## BP2535 (Exported protein) in Bordetella pertussis [Q7VVV1]

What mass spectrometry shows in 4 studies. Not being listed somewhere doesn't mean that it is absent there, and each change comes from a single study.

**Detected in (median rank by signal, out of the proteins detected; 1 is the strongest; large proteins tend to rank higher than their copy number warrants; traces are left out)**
  cultured cells: rank 340 of 1500 (4 studies, 200 to 900)

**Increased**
  Bordetella pertussis Tohama I cultured in Steiner-Scholte medium | hfq deletion vs wild type, both in iron-replete medium | 2.4x (n=4)
  Bordetella pertussis Tohama I cells grown in Stainer-Scholte medium | 50 mM MgSO4 modulating conditions vs non-modulating conditions, in wild type | 1.5x (n=5)

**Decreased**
  Bordetella pertussis Tohama I cultured in Steiner-Scholte medium | iron-depleted vs iron-replete medium, hfq mutant | 2.4x (n=4)
  TCA-precipitated culture supernatant of Bordetella pertussis Tohama I grown in Stainer-Scholte medium | JN1 rplN 5'-UTR mutant vs wild type | 2x (n=3)